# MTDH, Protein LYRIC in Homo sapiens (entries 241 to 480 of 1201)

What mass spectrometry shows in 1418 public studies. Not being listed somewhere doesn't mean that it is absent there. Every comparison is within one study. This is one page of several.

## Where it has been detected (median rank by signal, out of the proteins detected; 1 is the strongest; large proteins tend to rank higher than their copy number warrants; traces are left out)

* liver metastasis	#940 of 7000 (1 study)
* 143B cells	#750 of 4500 (1 study)
* Huh7 cells	#930 of 6900 (13 studies, middle half 750 to 990)
* HFFF-TERT fibroblasts (Homo sapiens with Vaccinia virus)	#930 of 6900 (2 studies, 500 to 1400)
* EBC-1 cells	#790 of 5000 (2 studies, 740 to 850)
* SKOV3-IP1 cells	#900 of 6300 (1 study)
* brain endothelial cells	#1000 of 8500 (1 study)
* T cells	#720 of 4000 (7 studies, 590 to 1800)
* chorionic villus	#300 of 680 (1 study)
* pancreatic islets	#780 of 4700 (3 studies, 420 to 1100)
* patient-derived tumoroids	#930 of 6600 (1 study)
* PC-3 and PC-3M cells	#590 of 2600 (1 study)
* UMRC-2 cells	#560 of 2400 (1 study)
* EA.hy926 cells	#1000 of 7900 (2 studies)
* PNT1A cells	#840 of 5300 (1 study)
* 293T cells (Homo sapiens with Severe acute respiratory syndrome coronavirus 2)	#1000 of 7600 (1 study)
* aortic endothelial cells	#910 of 6100 (2 studies, 840 to 980)
* HK-2 cells (Homo sapiens with Severe acute respiratory syndrome coronavirus 2)	#760 of 4300 (1 study)
* cancer-associated fibroblasts	#950 of 6700 (2 studies, 850 to 1100)
* MOLT-4 cells	#870 of 5600 (2 studies, 550 to 1200)
* HLE-B3 cells	#790 of 4600 (1 study)
* 22Rv1 cells	#830 of 5100 (9 studies, middle half 500 to 1200)
* foreskin fibroblasts	#820 of 4900 (2 studies, 290 to 1300)
* Huh1 cells	#890 of 5900 (2 studies, 860 to 930)
* monocyte-derived mature dendritic cells (Homo sapiens with Human alphaherpesvirus 2)	#730 of 3900 (1 study)
* prostate cancer cells	#790 of 4500 (4 studies, 290 to 1300)
* NB1 cells	#1100 of 8300 (2 studies, 680 to 1500)
* SW1990 cells	#980 of 7000 (1 study)
* dentate gyrus	#820 of 4900 (1 study)
* glioblastoma tumor	#660 of 3100 (1 study)
* VL-17A cells	#930 of 6100 (1 study)
* A549 cells	#930 of 6200 (31 studies, middle half 590 to 1200)
* liver sinusoidal endothelial cells	#980 of 6800 (1 study)
* pancreatic cancer cells	#940 of 6300 (3 studies, 420 to 1000)
* cardiac endothelial cells	#1100 of 8400 (1 study)
* CD4+ T cells	#860 of 5200 (4 studies, 650 to 1000)
* HEK293A cells	#790 of 4400 (1 study)
* oral squamous cell carcinoma	#800 of 4600 (1 study)
* breast tumor	#720 of 3700 (8 studies, middle half 520 to 820)
* primary hepatocytes	#840 of 4900 (3 studies, 580 to 1000)
* HFF-1 cells (Homo sapiens with Human betaherpesvirus 5)	#850 of 5100 (1 study)
* Huh7 cells (Homo sapiens with Severe acute respiratory syndrome coronavirus 2)	#930 of 5900 (2 studies, 850 to 1000)
* JHOC-5 cells	#1000 of 6900 (2 studies, 950 to 1100)
* colon cancer cells	#950 of 6100 (1 study)
* A375 cells	#920 of 5800 (15 studies, middle half 690 to 1100)
* bronchial epithelial cells	#740 of 3700 (3 studies, 490 to 1200)
* embryoid bodies	#1000 of 7200 (1 study)
* monocyte-derived dendritic cells	#560 of 2100 (1 study)
* T-REx-293 cells	#1000 of 7100 (2 studies, 920 to 1100)
* HPAC cells	#800 of 4300 (2 studies, 530 to 1100)
* luminal progenitor cells	#940 of 5800 (1 study)
* GSC456 glioblastoma stem cells	#1000 of 7000 (1 study)
* mature monocyte-derived dendritic cells (Homo sapiens with human herpesvirus 2)	#760 of 3800 (1 study)
* dermal microvascular endothelial cells	#1000 of 6700 (2 studies, 350 to 1700)
* PEO1 cells	#980 of 6300 (1 study)
* MDA-MB-231 cells	#840 of 4600 (36 studies, middle half 610 to 1100)
* mature monocyte-derived dendritic cells (Homo sapiens with human herpesvirus 1)	#760 of 3800 (1 study)
* AMO-1 cells	#780 of 3900 (2 studies, 520 to 1000)
* dermal lymphatic endothelial cells	#850 of 4600 (1 study)
* pancreas	#750 of 3600 (6 studies, 240 to 960)
* SiHa cells (Homo sapiens with Human papillomavirus type 16)	#780 of 3900 (1 study)
* NCI-H2030 cells	#940 of 5600 (2 studies, 810 to 1100)
* HAP1 cells	#1100 of 7000 (12 studies, middle half 510 to 1300)
* skin fibroblasts	#800 of 4100 (9 studies, middle half 600 to 1000)
* T24 cells	#950 of 5700 (3 studies, 460 to 1400)
* brain	#950 of 5700 (2 studies, 640 to 1300)
* Merkel cell carcinoma xenograft tumor (Homo sapiens with Mus musculus)	#1300 of 11000 (1 study)
* A549 cells (Homo sapiens with Human adenovirus C serotype 5)	#950 of 5600 (1 study)
* liver spheroids	#770 of 3700 (2 studies, 680 to 870)
* nasal mucosa	#800 of 4000 (1 study)
* GAMG cells	#1100 of 7000 (2 studies, 1000 to 1100)
* blood serum	#460 of 1300 (1 study)
* A549 cells (Homo sapiens with Influenza A virus)	#1100 of 7100 (4 studies, 580 to 1600)
* Calu-3 cells (Homo sapiens with Severe acute respiratory syndrome coronavirus 2)	#1100 of 7400 (4 studies, 820 to 1900)
* endothelial cells	#840 of 4300 (1 study)
* monocyte-derived macrophages	#840 of 4300 (9 studies, middle half 770 to 980)
* SK-MEL-2 cells	#1000 of 6600 (1 study)
* lung tumor	#880 of 4700 (5 studies, 770 to 1500)
* astrocytes	#890 of 4800 (2 studies, 460 to 1300)
* internal thoracic artery endothelial cells	#710 of 3000 (1 study)
* induced regulatory T cells	#760 of 3500 (1 study)
* liver	#880 of 4700 (21 studies, middle half 750 to 1200)
* glioma stem cells	#1100 of 7000 (3 studies, 670 to 1200)
* MNT-1 cells	#980 of 5800 (2 studies, 690 to 1300)
* SK-N-BE(2)-C cells	#890 of 4700 (1 study)
* HMC3 cells	#1200 of 8100 (2 studies, 930 to 1400)
* giant cell tumor of bone cells	#1100 of 7000 (1 study)
* MFM223 and MDA-MB-231 cells	#1100 of 6900 (1 study)
* SaOS-2 cells	#1100 of 7000 (1 study)
* LPS141 cells	#1100 of 6600 (1 study)
* OMM2.5 cells	#760 of 3400 (1 study)
* Hep3B2.1-7 cells	#1100 of 6600 (1 study)
* OPM-2 cells	#1200 of 8100 (1 study)
* HFFF2 cells	#1100 of 6700 (1 study)
* fibroblasts (Homo sapiens with human cytomegalovirus)	#1100 of 6600 (1 study)
* OE19 cells	#750 of 3200 (1 study)
* colorectal adenoma	#950 of 5200 (2 studies, 870 to 1000)
* enteroids	#1000 of 6300 (1 study)
* SK-BR-3 cells	#990 of 5600 (3 studies, 320 to 1200)
* T47D cells	#910 of 4800 (7 studies, 370 to 2100)
* breast cell lines	#640 of 2300 (1 study)
* prostate cancer organoids	#1100 of 7100 (1 study)
* MRC-5 cells	#790 of 3500 (3 studies, 690 to 840)
* HL-60 cells	#980 of 5400 (5 studies, 510 to 1100)
* iPSC-derived astrocytes (Homo sapiens with JC polyomavirus)	#1200 of 7600 (1 study)
* melanoma	#1100 of 7300 (3 studies, 950 to 1900)
* breast	#1000 of 5900 (3 studies, 460 to 1500)
* chronic lymphocytic leukemia cells	#830 of 3800 (3 studies, 700 to 1100)
* BT12 cells	#650 of 2400 (1 study)
* IGROV1 cells	#970 of 5200 (1 study)
* pancreatic tumor epithelium	#760 of 3200 (1 study)
* testicular peritubular cells	#690 of 2600 (2 studies)
* CD34+ bone marrow cells	#870 of 4100 (1 study)
* activated CD4+ T cells	#800 of 3400 (1 study)
* SK-OV-3 cells	#900 of 4400 (4 studies, 570 to 1000)
* N/TERT keratinocytes	#940 of 4700 (1 study)
* HD-MB03 cells	#900 of 4300 (2 studies, 890 to 910)
* Jurkat cells	#1100 of 6200 (17 studies, middle half 780 to 1600)
* NB4 cells	#960 of 4900 (2 studies, 780 to 1100)
* NUGC cells	#650 of 2200 (1 study)
* CD4+CCR6+ T cells	#970 of 5000 (1 study)
* differentiated neural progenitor cells	#1100 of 5900 (1 study)
* epidermal keratinocytes	#800 of 3400 (2 studies, 330 to 1300)
* naive B cells	#790 of 3300 (2 studies, 650 to 940)
* Huh7 cells (Homo sapiens with SARS coronavirus)	#1100 of 6500 (1 study)
* HPNE cells	#980 of 4900 (1 study)
* HEK293 cells	#1100 of 5900 (48 studies, middle half 890 to 1400)
* OKF6/TERT1 cells	#890 of 4100 (1 study)
* low-grade serous ovarian carcinoma cell lines	#1000 of 5500 (1 study)
* HaCaT cells	#1100 of 5800 (5 studies, 690 to 1200)
* ARPE-19 cells	#1100 of 6600 (2 studies, 430 to 1800)
* dermis	#700 of 2500 (2 studies, 240 to 1200)
* iPSC-derived cortical neurons	#1000 of 5500 (2 studies, 800 to 1300)
* HBEC3-KT cells	#950 of 4600 (1 study)
* esophagus	#950 of 4600 (4 studies, 720 to 1300)
* BLM cells	#1200 of 7700 (1 study)
* endometrium	#880 of 4000 (1 study)
* B cells	#760 of 2900 (3 studies, 630 to 970)
* myoblasts (Homo sapiens with Zika virus)	#810 of 3300 (1 study)
* skin dermal-epidermal junction	#430 of 920 (1 study)
* H1975 cells	#780 of 3000 (1 study)
* hTERT-BJ-5ta fibroblasts	#690 of 2300 (1 study)
* H1299 cells	#1200 of 7300 (3 studies, 1100 to 2700)
* colorectal cancer organoids	#1100 of 6300 (2 studies, 570 to 1700)
* stem cell-derived cardiomyocyte aggregates	#900 of 4000 (1 study)
* iPSC-derived neurons	#1200 of 6800 (6 studies, 730 to 1700)
* ES-2 cells	#1000 of 4800 (1 study)
* SW620 cells	#1200 of 6500 (5 studies, 980 to 2100)
* Ishikawa cells	#1100 of 5400 (2 studies, 1000 to 1100)
* tonsil	#1000 of 5000 (1 study)
* tumor pericytes	#1100 of 5600 (1 study)
* LM3 cells	#1100 of 5300 (1 study)
* glioblastoma stem cells	#790 of 2900 (2 studies, 600 to 970)
* UPMD2 cells	#820 of 3200 (1 study)
* SQ20B cells	#820 of 3200 (1 study)
* AsPC-1 cells	#920 of 4000 (3 studies, 270 to 1200)
* gingival fibroblasts (Homo sapiens with Human alphaherpesvirus 1)	#1000 of 5200 (1 study)
* SW480 cells	#1200 of 6700 (8 studies, middle half 780 to 1300)
* WaGa cells (Homo sapiens with Merkel cell polyomavirus)	#940 of 4200 (1 study)
* bone marrow-derived mesenchymal stromal cells	#370 of 650 (1 study)
* lentoid bodies	#1400 of 8700 (1 study)
* A2780 cells	#1300 of 7300 (3 studies, 1000 to 3400)
* Panc-1 cells	#1200 of 6200 (6 studies, 320 to 1700)
* LS1034 cells	#1300 of 7900 (1 study)
* kidney tubulointerstitium	#1200 of 6800 (1 study)
* SCC61 cells	#850 of 3300 (1 study)
* OVCAR-3 cells	#1300 of 7300 (3 studies, 1100 to 1400)
* craniopharyngioma	#890 of 3600 (1 study)
* intrahepatic cholangiocarcinoma cell lines	#760 of 2700 (1 study)
* iris	#780 of 2800 (1 study)
* HSMM-C3 cells	#950 of 4100 (1 study)
* KGN cells	#950 of 4100 (3 studies, 870 to 960)
* SW480 and SW620 cells	#900 of 3700 (1 study)
* iPSC-derived cardiomyocytes	#1200 of 6000 (7 studies, 730 to 3600)
* NCM460 cells	#550 of 1300 (1 study)
* COR-L24 cells	#1400 of 8500 (1 study)
* BT-20 cells	#1200 of 6000 (2 studies, 580 to 1800)
* MCF7 cells	#1000 of 4400 (34 studies, middle half 760 to 1100)
* induced neurons	#1200 of 5900 (5 studies, 1000 to 1900)
* HepG2 cells	#1200 of 5800 (21 studies, middle half 760 to 1300)
* CD4+ CAR-T cells	#1100 of 5100 (1 study)
* RMG-1 cells	#760 of 2500 (1 study)
* mesangial cells	#1300 of 6800 (1 study)
* ReN-derived astrocytes	#740 of 2300 (1 study)
* HT-29 cells	#1300 of 7100 (6 studies, 960 to 1800)
* umbilical vein endothelial cells	#980 of 4100 (6 studies, 590 to 2400)
* HT-1080 cells	#1100 of 5000 (5 studies, 410 to 1600)
* meibomian gland carcinoma cells	#940 of 3800 (1 study)
* bone marrow stromal stem cells	#930 of 3700 (1 study)
* SNU-423 cells	#1200 of 6600 (1 study)
* JSQ-3 cells	#880 of 3300 (1 study)
* colon organoids	#1100 of 5400 (2 studies, 930 to 1300)
* bone marrow stromal cells	#830 of 2800 (2 studies, 810 to 840)
* bronchial epithelial cells (Homo sapiens with Severe acute respiratory syndrome coronavirus 2)	#1100 of 5400 (1 study)
* A549-ACE2 cells	#1200 of 5700 (3 studies, 620 to 1600)
* HUVEC-CS cells	#1200 of 5900 (1 study)
* skin tumor	#1300 of 6500 (1 study)
* bone marrow mesenchymal stem cells	#1200 of 5500 (2 studies, 510 to 1800)
* HCT-15 cells	#1200 of 5900 (2 studies, 900 to 1500)
* stem cell-derived islets	#1100 of 4700 (1 study)
* KM12C cells	#1300 of 6800 (1 study)
* RH36 cells	#1000 of 4300 (1 study)
* MOLT-16 cells	#910 of 3400 (1 study)
* jejunal enteroids	#1300 of 6700 (1 study)
* cerebral organoids	#1200 of 5700 (8 studies, middle half 680 to 1900)
* honeycomb cyst airway	#940 of 3500 (1 study)
* CD8+ T cell clones	#850 of 2800 (1 study)
* A1847 cells	#1100 of 4400 (1 study)
* WI-38 cells	#800 of 2500 (1 study)
* colon	#1100 of 4300 (9 studies, middle half 750 to 1200)
* SH-SY5Y cells	#1400 of 7100 (15 studies, middle half 1000 to 1600)
* BPH1 cells	#640 of 1600 (1 study)
* ileum	#960 of 3500 (1 study)
* macrophages	#970 of 3600 (2 studies, 710 to 1200)
* 293T cells	#1200 of 5400 (2 studies, 1000 to 1400)
* UM-UC-3 cells	#1000 of 4100 (2 studies, 940 to 1100)
* KM12SM cells	#1300 of 6700 (1 study)
* olfactory neuroepithelial cells	#880 of 2900 (1 study)
* bronchial epithelial cells (Homo sapiens with Severe acute respiratory syndrome-related coronavirus)	#1200 of 5400 (1 study)
* coronary artery endothelial cells	#900 of 3100 (3 studies, 830 to 1400)
* MKN cells	#770 of 2200 (1 study)
* HEK293T cells	#1200 of 5200 (47 studies, middle half 770 to 1500)
* H226 cells	#920 of 3100 (1 study)
* platelets	#940 of 3300 (4 studies, 860 to 1100)
* glomeruli	#1000 of 3800 (2 studies, 720 to 1300)
* HGEK-16 gingival keratinocytes (Homo sapiens with Aggregatibacter aphrophilus)	#940 of 3300 (1 study)
* HFFF2 cells (Homo sapiens with Human betaherpesvirus 5)	#1400 of 6800 (1 study)
* paraganglioma	#970 of 3500 (1 study)
* LGG275 astrocytoma cells	#1200 of 5300 (1 study)
* neuroblastoma cells	#860 of 2700 (2 studies, 720 to 990)
* inner foreskin	#400 of 580 (1 study)
* adrenal gland	#1300 of 6300 (3 studies, 1100 to 2100)
* HepAD38 cells	#1100 of 4400 (1 study)
* duodenum	#640 of 1500 (1 study)
* CD8+ T cells	#810 of 2400 (4 studies, 640 to 1200)
* pancreatic tumor	#1200 of 5100 (4 studies, 880 to 1300)
* coronary artery smooth muscle cells	#1000 of 3600 (2 studies, 820 to 1200)
* 92-1 cells	#910 of 2900 (1 study)
* HCA2 fibroblasts	#740 of 2000 (1 study)
* MDA-MB-231-LM2 cells	#1300 of 5600 (1 study)